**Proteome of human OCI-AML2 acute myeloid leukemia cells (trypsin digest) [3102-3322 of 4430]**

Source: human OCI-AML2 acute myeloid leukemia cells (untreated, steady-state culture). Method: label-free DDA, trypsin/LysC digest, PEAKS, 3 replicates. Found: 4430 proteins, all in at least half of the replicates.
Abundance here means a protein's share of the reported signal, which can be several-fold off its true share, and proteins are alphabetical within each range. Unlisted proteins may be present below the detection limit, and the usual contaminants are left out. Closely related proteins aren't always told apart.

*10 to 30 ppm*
AFTPH [Q6ULP2]; ARMC1 [Q9NVT9]; ATAD2B [Q9ULI0]; ATP11B [Q9Y2G3]; CMTR1 [Q8N1G2]; CRYZL1 [O95825]; CST3 [P01034]; CYBC1 [Q9BQA9]; DHX29 [Q7Z478].
DTX3L [Q8TDB6]; DTYMK [P23919]; FHL3 [Q13643]; FUCA2 [Q9BTY2]; GSTM2 [P28161]; HCCS [P53701]; HDHD3 [Q9BSH5]; INTS9 [Q9NV88]; IREB2 [P48200].
KDM2A [Q9Y2K7]; KPNA1 [P52294]; KPNA3 [O00505]; LRRC57 [Q8N9N7]; MAFG [O15525]; MAPKAPK3 [Q16644]; MELTF [P08582]; METTL26 [Q96S19]; MRPL17 [Q9NRX2].
MRPL3 [P09001]; NIP7 [Q9Y221]; NIT1 [Q86X76]; PCYOX1 [Q9UHG3]; POGK [Q9P215]; POMP [Q9Y244]; PPIL4 [Q8WUA2]; PRKAG1 [P54619]; PRKCA [P17252].
Q6ZSR9 (Uncharacterized protein FLJ45252); R3HDM1 [Q15032]; RCOR3 [Q9P2K3]; RFK [Q969G6]; SEL1L [Q9UBV2]; SFSWAP [Q12872]; SLC38A5 [Q8WUX1]; ST14 [Q9Y5Y6]; TCF25 [Q9BQ70].
TES [Q9UGI8]; TIMM23 [O14925]; TRPV2 [Q9Y5S1]; TTF2 [Q9UNY4]; TUBGCP6 [Q96RT7]; UBQLN1 [Q9UMX0]; USP39 [Q53GS9]; VLDLR [P98155].

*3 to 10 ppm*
ACTR10 [Q9NZ32]; ALAD [P13716]; ALG1 [Q9BT22]; ANKMY2 [Q8IV38]; ANKZF1 [Q9H8Y5]; ARF4 [P18085]; ARL2 [P36404]; ATP6AP1 [Q15904]; ATP6V1D [Q9Y5K8]; AVEN [Q9NQS1]; BRD2 [P25440]; CABIN1 [Q9Y6J0]; CAPN7 [Q9Y6W3]; CBX6 [O95503]; CCDC117 [Q8IWD4]; CCDC50 [Q8IVM0]; CDK7 [P50613]; CEP41 [Q9BYV8].
CHCHD5 [Q9BSY4]; CHD7 [Q9P2D1]; CIT [O14578]; CLYBL [Q8N0X4]; CTSH [P09668]; CUEDC2 [Q9H467]; CXorf38 [Q8TB03]; CYB5B [O43169]; CYRIA [Q9H0Q0]; DCAF8 [Q5TAQ9]; DCP1B [Q8IZD4]; DDA1 [Q9BW61]; DENND4A [Q7Z401]; DERL1 [Q9BUN8]; DNAAF5 [Q86Y56]; ELMO2 [Q96JJ3]; ERCC4 [Q92889]; EXOC2 [Q96KP1].
FAHD2A [Q96GK7]; FBXO3 [Q9UK99]; FGD3 [Q5JSP0]; FIBP [O43427]; FYN [P06241]; GALM [Q96C23]; GINS3 [Q9BRX5]; GK [P32189]; GLE1 [Q53GS7]; GNAQ [P50148]; GNL3L [Q9NVN8]; GOLM2 [Q6P4E1]; GOSR1 [O95249]; GPATCH4 [Q5T3I0]; GPSM3 [Q9Y4H4]; GPT2 [Q8TD30]; GTSF1 [Q8WW33]; HACL1 [Q9UJ83].
HAUS5 [O94927]; HAUS6 [Q7Z4H7]; HAX1 [O00165]; HDAC3 [O15379]; HEATR3 [Q7Z4Q2]; HEMK2 [Q9Y5N5]; HMG20B [Q9P0W2]; HSCB [Q8IWL3]; ICAM3 [P32942]; INTS5 [Q6P9B9]; IRAK4 [Q9NWZ3]; ISCA1 [Q9BUE6]; JAK1 [P23458]; KIAA2013 [Q8IYS2]; KLF16 [Q9BXK1]; L3MBTL3 [Q96JM7]; LANCL2 [Q9NS86]; LENG1 [Q96BZ8].
LPCAT3 [Q6P1A2]; LPL [P06858]; LRRC8C [Q8TDW0]; LYRM4 [Q9HD34]; MAD1L1 [Q9Y6D9]; MAF1 [Q9H063]; MCM3AP [O60318]; MCRIP2 [Q9BUT9]; MRI1 [Q9BV20]; MRPL47 [Q9HD33]; MRPL57 [Q9BQC6]; MSRA [Q9UJ68]; MSTO1 [Q9BUK6]; MYB [P10242]; NFXL1 [Q6ZNB6]; NFYA [P23511]; NMNAT3 [Q96T66]; NRROS [Q86YC3].
NSMCE4A [Q9NXX6]; NUDT3 [O95989]; NUF2 [Q9BZD4]; NUP42 [O15504]; ORC2 [Q13416]; OTULIN [Q96BN8]; PAAF1 [Q9BRP4]; PAK1IP1 [Q9NWT1]; PAXIP1 [Q6ZW49]; PBK [Q96KB5]; PBX3 [P40426]; PCCA [P05165]; PCIF1 [Q9H4Z3]; PDK1 [Q15118]; PDK3 [Q15120]; PIGK [Q92643]; PIP4P1 [Q86T03]; POLE [Q07864].
POLG [P54098]; POLR1B [Q9H9Y6]; POLR3C [Q9BUI4]; POP4 [O95707]; PPIG [Q13427]; PRCC [Q92733]; PREX1 [Q8TCU6]; PRPF38B [Q5VTL8]; PRRC2B [Q5JSZ5]; QPCTL [Q9NXS2]; RAB1A [P62820]; RACGAP1 [Q9H0H5]; RCN2 [Q14257]; RPP25 [Q9BUL9]; RPP38 [P78345]; RPS6KA4 [O75676]; RTF2 [Q9BY42]; RTN2 [O75298].
SEC23IP [Q9Y6Y8]; SERINC1 [Q9NRX5]; SGK3 [Q96BR1]; SH3BP1 [Q9Y3L3]; SHTN1 [A0MZ66]; SINHCAF [Q9NP50]; SLC12A6 [Q9UHW9]; SLC38A10 [Q9HBR0]; SLC38A2 [Q96QD8]; SMAD4 [Q13485]; SMG1 [Q96Q15]; SMG8 [Q8ND04]; SNIP1 [Q8TAD8]; SPECC1 [Q5M775]; SQLE [Q14534]; SRPK2 [P78362]; SRSF4 [Q08170]; STK39 [Q9UEW8].
SYPL1 [Q16563]; TBC1D10B [Q4KMP7]; TBC1D13 [Q9NVG8]; TBC1D23 [Q9NUY8]; TIMM21 [Q9BVV7]; TLN2 [Q9Y4G6]; TMEM68 [Q96MH6]; TOPBP1 [Q92547]; TOR4A [Q9NXH8]; TRIM72 [Q6ZMU5]; TRIP11 [Q15643]; TSPAN31 [Q12999]; TTC9C [Q8N5M4]; UBE2H [P62256]; UBE2Q1 [Q7Z7E8]; UPF3B [Q9BZI7]; UTRN [P46939]; WDR47 [O94967].
WDR83 [Q9BRX9]; YEATS4 [O95619]; ZBTB7A [O95365]; ZDHHC5 [Q9C0B5]; ZNF384 [Q8TF68]; ZNHIT6 [Q9NWK9].